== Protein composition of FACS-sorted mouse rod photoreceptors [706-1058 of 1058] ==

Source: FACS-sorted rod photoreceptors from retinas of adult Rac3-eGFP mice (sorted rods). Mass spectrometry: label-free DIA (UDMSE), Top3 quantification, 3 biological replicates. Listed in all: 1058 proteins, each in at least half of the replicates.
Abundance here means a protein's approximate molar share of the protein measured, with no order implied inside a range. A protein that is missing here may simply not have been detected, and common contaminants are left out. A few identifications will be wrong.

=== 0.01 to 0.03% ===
Acp1 (Low molecular weight phosphotyrosine protein phosphatase); Actc1 (Actin, alpha cardiac muscle 1); Actr1a (Alpha-centractin); Actr3 (Actin-related protein 3); Acyp1 (Acylphosphatase-1); Akr7a2 (Aflatoxin B1 aldehyde reductase member 2); Aldh9a1 (4-trimethylaminobutyraldehyde dehydrogenase); Alkbh5 (RNA demethylase ALKBH5); Ap2s1 (AP-2 complex subunit sigma); Arpc3 (Actin-related protein 2/3 complex subunit 3); Atf1 (Cyclic AMP-dependent transcription factor ATF-1).
Atp5mf (ATP synthase F(0) complex subunit f, mitochondrial); Atp6ap2 (Renin receptor); Blvra (Biliverdin reductase A); Cap1 (Adenylyl cyclase-associated protein 1); Capza2 (F-actin-capping protein subunit alpha-2); Cdc5l (Cell division cycle 5-like protein); Celf2 (CUGBP Elav-like family member 2); Cfdp1 (Craniofacial development protein 1); Cggbp1 (CGG triplet repeat-binding protein 1); Chlsn (Cholesin); Cmpk1 (UMP-CMP kinase).
Cops3 (COP9 signalosome complex subunit 3); Cops6 (COP9 signalosome complex subunit 6); Cops7a (COP9 signalosome complex subunit 7a); Cops8 (COP9 signalosome complex subunit 8); Cox6b1 (Cytochrome c oxidase subunit 6B1); Creb1 (Cyclic AMP-responsive element-binding protein 1); Csnk2a2 (Casein kinase II subunit alpha'); Ctnnbl1 (Beta-catenin-like protein 1); Cutc (Copper homeostasis protein cutC homolog); Cyb5b (Cytochrome b5 type B); Dctn2 (Dynactin subunit 2).
Dcun1d1 (DCN1-like protein 1); Ddost (Dolichyl-diphosphooligosaccharide--protein glycosyltransferase 48 kDa subunit); Ddx3y (ATP-dependent RNA helicase DDX3Y); Ddx6 (Probable ATP-dependent RNA helicase DDX6); Dnaja1 (DnaJ homolog subfamily A member 1); Dnm3 (Dynamin-3); Dpf3 (Zinc finger protein DPF3); Drap1 (Dr1-associated corepressor); Dync1li1 (Cytoplasmic dynein 1 light intermediate chain 1); Eci1 (Enoyl-CoA delta isomerase 1, mitochondrial); Edf1 (Endothelial differentiation-related factor 1).
Eef1g (Elongation factor 1-gamma); Eif1ax (Eukaryotic translation initiation factor 1A, X-chromosomal); Eif4h (Eukaryotic translation initiation factor 4H); Eif5a (Eukaryotic translation initiation factor 5A-1); Eif6 (Eukaryotic translation initiation factor 6); Engase (Cytosolic endo-beta-N-acetylglucosaminidase); Epb41l3 (Band 4.1-like protein 3); Fdps (Farnesyl pyrophosphate synthase); Fth1 (Ferritin heavy chain); Fto (Alpha-ketoglutarate-dependent dioxygenase FTO); G6pdx (Glucose-6-phosphate 1-dehydrogenase X).
Gabpa (GA-binding protein alpha chain); Gars1 (Glycine--tRNA ligase); Gde1 (Glycerophosphodiester phosphodiesterase 1); Gdpd1 (Lysophospholipase D GDPD1); Glod4 (Glyoxalase domain-containing protein 4); Gnaq (Guanine nucleotide-binding protein G(q) subunit alpha); Gnas (Guanine nucleotide-binding protein G(s) subunit alpha isoforms XLas); Gnb3 (Guanine nucleotide-binding protein G(I)/G(S)/G(T) subunit beta-3); Gps1 (COP9 signalosome complex subunit 1); Grhpr (Glyoxylate reductase/hydroxypyruvate reductase); Gtf2b (Transcription initiation factor IIB).
Hdhd2 (Haloacid dehalogenase-like hydrolase domain-containing protein 2); Hk3 (Hexokinase-3); Hsd17b12 (Very-long-chain 3-oxoacyl-CoA reductase); Hspa2 (Heat shock-related 70 kDa protein 2); Idh3g (Isocitrate dehydrogenase [NAD] subunit gamma 1, mitochondrial); Ipo7 (Importin-7); Khdrbs3 (KH domain-containing, RNA-binding, signal transduction-associated protein 3); Klhl36 (Kelch-like protein 36); Lsm6 (U6 snRNA-associated Sm-like protein LSm6); Lypla1 (Acyl-protein thioesterase 1); Lyz1 (Lysozyme C-1).
Map1lc3a (Microtubule-associated protein 1 light chain 3 alpha); Map1lc3b (Microtubule-associated protein 1 light chain 3 beta); Mapk1 (Mitogen-activated protein kinase 1); Mapre2 (Microtubule-associated protein RP/EB family member 2); Mta2 (Metastasis-associated protein MTA2); Mtrr (Methionine synthase reductase); Mxra7 (Matrix-remodeling-associated protein 7); Mybbp1a (Myb-binding protein 1A); Nadk2 (NAD kinase 2, mitochondrial); Napa (Alpha-soluble NSF attachment protein); Ndufa10 (NADH dehydrogenase [ubiquinone] 1 alpha subcomplex subunit 10, mitochondrial).
Ndufa12 (NADH dehydrogenase [ubiquinone] 1 alpha subcomplex subunit 12); Ndufa6 (NADH dehydrogenase [ubiquinone] 1 alpha subcomplex subunit 6); Ndufb10 (NADH dehydrogenase [ubiquinone] 1 beta subcomplex subunit 10); Ndufb4 (NADH dehydrogenase [ubiquinone] 1 beta subcomplex subunit 4); Ndufs2 (NADH dehydrogenase [ubiquinone] iron-sulfur protein 2, mitochondrial); Ndufs3 (NADH dehydrogenase [ubiquinone] iron-sulfur protein 3, mitochondrial); Nhp2 (H/ACA ribonucleoprotein complex subunit 2); Nop58 (Nucleolar protein 58); Nudc (Nuclear migration protein nudC); Osgep (tRNA N6-adenosine threonylcarbamoyltransferase); Otx2 (Homeobox protein OTX2).
Pacsin1 (Protein kinase C and casein kinase substrate in neurons protein 1); Pak2 (Serine/threonine-protein kinase PAK 2); Pclo (Protein piccolo); Pcmt1 (Protein-L-isoaspartate(D-aspartate) O-methyltransferase); Pcna (Proliferating cell nuclear antigen); Pcyox1 (Prenylcysteine oxidase 1); Pdhb (Pyruvate dehydrogenase E1 component subunit beta, mitochondrial); Pex5l (PEX5-related protein); Pgk2 (Phosphoglycerate kinase 2); Pgp (Glycerol-3-phosphate phosphatase); Phb2 (Prohibitin-2).
Phf5a (PHD finger-like domain-containing protein 5A); Pin1 (Peptidyl-prolyl cis-trans isomerase NIMA-interacting 1); Pin4 (Peptidyl-prolyl cis-trans isomerase NIMA-interacting 4); Pitpna (Phosphatidylinositol transfer protein alpha isoform); Pitpnb (Phosphatidylinositol transfer protein beta isoform); Plxna1 (Plexin-A1); Pmm2 (Phosphomannomutase 2); Polr2e (DNA-directed RNA polymerases I, II, and III subunit RPABC1); Ppid (Peptidyl-prolyl cis-trans isomerase D); Ppil4 (Peptidyl-prolyl cis-trans isomerase-like 4); Ppm1b (Protein phosphatase 1B).
Ppme1 (Protein phosphatase methylesterase 1); Ppp1ca (Serine/threonine-protein phosphatase PP1-alpha catalytic subunit); Ppp1r8 (Nuclear inhibitor of protein phosphatase 1); Ppp4c (Serine/threonine-protein phosphatase 4 catalytic subunit); Prdx4 (Peroxiredoxin-4); Prpf4 (U4/U6 small nuclear ribonucleoprotein Prp4); Prps1 (Ribose-phosphate pyrophosphokinase 1); Prpsap2 (Phosphoribosyl pyrophosphate synthase-associated protein 2); Psma8 (Proteasome subunit alpha type-8); Psmb7 (Proteasome subunit beta type-7); Psmc6 (26S proteasome regulatory subunit 10B).
Psmd1 (26S proteasome non-ATPase regulatory subunit 1); Psmd12 (26S proteasome non-ATPase regulatory subunit 12); Psmd13 (26S proteasome non-ATPase regulatory subunit 13); Ptma (Prothymosin alpha); Pycr3 (Pyrroline-5-carboxylate reductase 3); Rab12 (Ras-related protein Rab-12); Rab15 (Ras-related protein Rab-15); Rab30 (Ras-related protein Rab-30); Rab3d (Ras-related protein Rab-3D); Rab3gap2 (Rab3 GTPase-activating protein non-catalytic subunit); Rab5a (Ras-related protein Rab-5A).
Rab5b (Ras-related protein Rab-5B); Rab5c (Ras-related protein Rab-5C); Rab6b (Ras-related protein Rab-6B); Rab8a (Ras-related protein Rab-8A); Rac1 (Ras-related C3 botulinum toxin substrate 1); Rad21 (Double-strand-break repair protein rad21 homolog); Rbbp7 (Histone-binding protein RBBP7); Rbm25 (RNA-binding protein 25); Rcc2 (Protein RCC2); Rnps1 (RNA-binding protein with serine-rich domain 1); RO60 (RNA-binding protein Ro60).
Rorb (Nuclear receptor ROR-beta); Rpl23 (Large ribosomal subunit protein uL14); Rpl5 (Large ribosomal subunit protein uL18); Rpn2 (Dolichyl-diphosphooligosaccharide--protein glycosyltransferase subunit 2); Rps12 (Small ribosomal subunit protein eS12); Rps13 (Small ribosomal subunit protein uS15); Rps14 (Small ribosomal subunit protein uS11); Rps16 (Small ribosomal subunit protein uS9); Rps18 (Small ribosomal subunit protein uS13); Rps19 (Small ribosomal subunit protein eS19); Rps2 (Small ribosomal subunit protein uS5).
Rps3a (Small ribosomal subunit protein eS1); Rps5 (Small ribosomal subunit protein uS7); Rps7 (Small ribosomal subunit protein eS7); Rps9 (Small ribosomal subunit protein uS4); Rxra (Retinoic acid receptor RXR-alpha); Samd11 (Sterile alpha motif domain-containing protein 11); Sap18 (Histone deacetylase complex subunit SAP18); Sars1 (Serine--tRNA ligase, cytoplasmic); Sart3 (Spliceosome associated factor 3, U4/U6 recycling protein); Scamp1 (Secretory carrier-associated membrane protein 1); Scly (Selenocysteine lyase).
Sdha (Succinate dehydrogenase [ubiquinone] flavoprotein subunit, mitochondrial); Sec11a (Signal peptidase complex catalytic subunit SEC11A); Selenbp1 (Methanethiol oxidase); Serpina3k (Serine protease inhibitor A3K); Sigmar1 (Sigma non-opioid intracellular receptor 1); Skp1 (S-phase kinase-associated protein 1); Slc6a6 (Sodium- and chloride-dependent taurine transporter); Sms (Spermine synthase); Snrpb2 (U2 small nuclear ribonucleoprotein B''); Snw1 (SNW domain-containing protein 1); Snx12 (Sorting nexin-12).
Spcs2 (Signal peptidase complex subunit 2); Srp14 (Signal recognition particle 14 kDa protein); Srprb (Signal recognition particle receptor subunit beta); Ssrp1 (FACT complex subunit SSRP1); Sucla2 (Succinate--CoA ligase [ADP-forming] subunit beta, mitochondrial); Sumo1 (Small ubiquitin-related modifier 1); Surf4 (Surfeit locus protein 4); Tmed9 (Transmembrane emp24 domain-containing protein 9); Tpt1 (Translationally-controlled tumor protein); Tufm (Elongation factor Tu, mitochondrial); U2af1l4 (Splicing factor U2AF 26 kDa subunit).
Ube2v2 (Ubiquitin-conjugating enzyme E2 variant 2); Ubtf (Nucleolar transcription factor 1); Vdac3 (Non-selective voltage-gated ion channel VDAC3); Vkorc1l1 (Vitamin K epoxide reductase complex subunit 1-like protein 1); Wars1 (Tryptophan--tRNA ligase, cytoplasmic); Wdr82 (WD repeat-containing protein 82); Xkr5 (XK-related protein 5); Ywhah (14-3-3 protein eta); Znf385a (Zinc finger protein 385A).

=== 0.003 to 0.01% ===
Acadm (Medium-chain specific acyl-CoA dehydrogenase, mitochondrial); Actn3 (Alpha-actinin-3); Actr1b (Beta-centractin); Acy1 (Aminoacylase-1); Adrm1 (Proteasomal ubiquitin receptor ADRM1); Ahcyl2 (Putative adenosylhomocysteinase 3); Aldh1a1 (Aldehyde dehydrogenase 1A1); Anxa5 (Annexin A5); Ap2b1 (AP-2 complex subunit beta); Ap3b2 (AP-3 complex subunit beta-2); Arf6 (ADP-ribosylation factor 6); Arrb1 (Beta-arrestin-1).
As3mt (Arsenite methyltransferase); Atp2a1 (Sarcoplasmic/endoplasmic reticulum calcium ATPase 1); Atp2b2 (Plasma membrane calcium-transporting ATPase 2); Atp6v1b1 (V-type proton ATPase subunit B, kidney isoform); Bud31 (Protein BUD31 homolog); Camk2a (Calcium/calmodulin-dependent protein kinase type II subunit alpha); Camk2b (Calcium/calmodulin-dependent protein kinase type II subunit beta); Cdk5 (Cyclin-dependent kinase 5); Cdkn2aip (CDKN2A-interacting protein); Cpt2 (Carnitine O-palmitoyltransferase 2, mitochondrial); Crmp1 (Dihydropyrimidinase-related protein 1); Ctnnb1 (Catenin beta-1).
D1Pas1 (Putative ATP-dependent RNA helicase Pl10); Ddx3x (ATP-dependent RNA helicase DDX3X); Dis3 (Exosome complex exonuclease RRP44); Dnaja4 (DnaJ homolog subfamily A member 4); Dpysl4 (Dihydropyrimidinase-related protein 4); Etfa (Electron transfer flavoprotein subunit alpha, mitochondrial); Etfb (Electron transfer flavoprotein subunit beta); Exosc2 (Exosome complex component RRP4); Fis1 (Mitochondrial fission 1 protein); Fkbp1a (Peptidyl-prolyl cis-trans isomerase FKBP1A); Gfus (GDP-L-fucose synthase); Ggps1 (Geranylgeranyl pyrophosphate synthase).
Glmn (Glomulin); Glud1 (Glutamate dehydrogenase 1, mitochondrial); Gna12 (Guanine nucleotide-binding protein subunit alpha-12); Gna13 (Guanine nucleotide-binding protein subunit alpha-13); Gnai2 (Guanine nucleotide-binding protein G(i) subunit alpha-2); Gnat3 (Guanine nucleotide-binding protein G(t) subunit alpha-3); Gnb2 (Guanine nucleotide-binding protein G(I)/G(S)/G(T) subunit beta-2); Hpca (Neuron-specific calcium-binding protein hippocalcin); Hpcal1 (Hippocalcin-like protein 1); Hpf1 (Histone PARylation factor 1); Ik (Protein Red); Kpna2 (Importin subunit alpha-1).
Krt7 (Keratin, type II cytoskeletal 7); Krt8 (Keratin, type II cytoskeletal 8); Luc7l (Putative RNA-binding protein Luc7-like 1); Lypla2 (Acyl-protein thioesterase 2); Map2k6 (Dual specificity mitogen-activated protein kinase kinase 6); Mat2b (Methionine adenosyltransferase 2 subunit beta); Ndufa5 (NADH dehydrogenase [ubiquinone] 1 alpha subcomplex subunit 5); Ndufb11 (NADH dehydrogenase [ubiquinone] 1 beta subcomplex subunit 11, mitochondrial); Ndufb8 (NADH dehydrogenase [ubiquinone] 1 beta subcomplex subunit 8, mitochondrial); Nfyc (Nuclear transcription factor Y subunit gamma); Nit2 (Omega-amidase NIT2); Nosip (Nitric oxide synthase-interacting protein).
Nutf2 (Nuclear transport factor 2); Oat (Ornithine aminotransferase, mitochondrial); Osbpl8 (Oxysterol-binding protein-related protein 8); Pafah1b3 (Platelet-activating factor acetylhydrolase IB subunit alpha1); Parg (Poly(ADP-ribose) glycohydrolase); Pcnp (PEST proteolytic signal-containing nuclear protein); Pdcl (Phosducin-like protein); Pfn2 (Profilin-2); Picalm (Phosphatidylinositol-binding clathrin assembly protein); Pithd1 (PITH domain-containing protein 1); Plxna4 (Plexin-A4); Polr2h (DNA-directed RNA polymerases I, II, and III subunit RPABC3).
Ppp3r1 (Calcineurin subunit B type 1); Prdx3 (Thioredoxin-dependent peroxide reductase, mitochondrial); Rab33b (Ras-related protein Rab-33B); Rab37 (Ras-related protein Rab-37); Rab4a (Ras-related protein Rab-4A); Rab6a (Ras-related protein Rab-6A); Rap1a (Ras-related protein Rap-1A); Rap1b (Ras-related protein Rap-1b); Rap1gap (Rap1 GTPase-activating protein 1); Rap1gds1 (Rap1 GTPase-GDP dissociation stimulator 1); Rbx1 (E3 ubiquitin-protein ligase RBX1); Rimoc1 (RAB7A-interacting MON1-CCZ1 complex subunit 1).
Ring1 (E3 ubiquitin-protein ligase RING1); Rnf2 (E3 ubiquitin-protein ligase RING2); Robo1 (Roundabout homolog 1); Rpl17 (Large ribosomal subunit protein uL22); Rpl18a (Large ribosomal subunit protein eL20); Rps24 (Small ribosomal subunit protein eS24); Rps4x (Small ribosomal subunit protein eS4); Rsrc2 (Arginine/serine-rich coiled-coil protein 2); Sez6l (Seizure 6-like protein); Sh3gl1 (Endophilin-A2); Smarcb1 (SWI/SNF-related matrix-associated actin-dependent regulator of chromatin subfamily B member 1); Smarce1 (SWI/SNF-related matrix-associated actin-dependent regulator of chromatin subfamily E member 1).
Spg11 (Spatacsin); Strbp (Spermatid perinuclear RNA-binding protein); Tpd52 (Tumor protein D52); Tsr2 (Pre-rRNA-processing protein TSR2 homolog); Ttbk1 (Tau-tubulin kinase 1); Tubb4a (Tubulin beta-4A chain); Txnl1 (Thioredoxin-like protein 1); Uba1y (Ubiquitin-like modifier-activating enzyme 1 Y); Ube2l3 (Ubiquitin-conjugating enzyme E2 L3); Ubl5 (Ubiquitin-like protein 5); Usp39 (Ubiquitin carboxyl-terminal hydrolase 39); Vamp3 (Vesicle-associated membrane protein 3).
Vax2 (Ventral anterior homeobox 2); Yy1 (Transcriptional repressor protein YY1).

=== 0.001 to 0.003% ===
Aldob (Fructose-bisphosphate aldolase B); Arhgef40 (Rho guanine nucleotide exchange factor 40); Asap3 (Arf-GAP with SH3 domain, ANK repeat and PH domain-containing protein 3); Atp1a4 (Sodium/potassium-transporting ATPase subunit alpha-4); Atp8b5 (Phospholipid-transporting ATPase FetA); Cabp5 (Calcium-binding protein 5); Cbl (E3 ubiquitin-protein ligase CBL); Cct6b (T-complex protein 1 subunit zeta-2); Ddah1 (N(G),N(G)-dimethylarginine dimethylaminohydrolase 1); Gapdhs (Glyceraldehyde-3-phosphate dehydrogenase, testis-specific); Gnai1 (Guanine nucleotide-binding protein G(i) subunit alpha-1); Gnai3 (Guanine nucleotide-binding protein G(i) subunit alpha-3); Gstp2 (Glutathione S-transferase P 2); Hbb-y (Hemoglobin subunit epsilon-Y2); Hsph1 (Heat shock protein 105 kDa); Katnal2 (Katanin p60 ATPase-containing subunit A-like 2); Plxna3 (Plexin-A3); Pnpla1 (Omega-hydroxyceramide transacylase); Rab39a (Ras-related protein Rab-39A); Rigi (Antiviral innate immune response receptor RIG-I); Rplp2 (Large ribosomal subunit protein P2); Rprd1a (Regulation of nuclear pre-mRNA domain-containing protein 1A); Serpina3c (Serine protease inhibitor A3C); Slc25a31 (ADP/ATP translocase 4); Tmed4 (Transmembrane emp24 domain-containing protein 4); Ube2e1 (Ubiquitin-conjugating enzyme E2 E1).

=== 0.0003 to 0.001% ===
Camk2g (Calcium/calmodulin-dependent protein kinase type II subunit gamma); Cbx2 (Chromobox protein homolog 2); Ckmt2 (Creatine kinase S-type, mitochondrial); Epb41l1 (Band 4.1-like protein 1); Klrb1a (Killer cell lectin-like receptor subfamily B member 1A); Pfkm (ATP-dependent 6-phosphofructokinase, muscle type); Rab39b (Ras-related protein Rab-39B); Rab3b (Ras-related protein Rab-3B); Rab43 (Ras-related protein Rab-43); Rdh14 (Retinol dehydrogenase 14).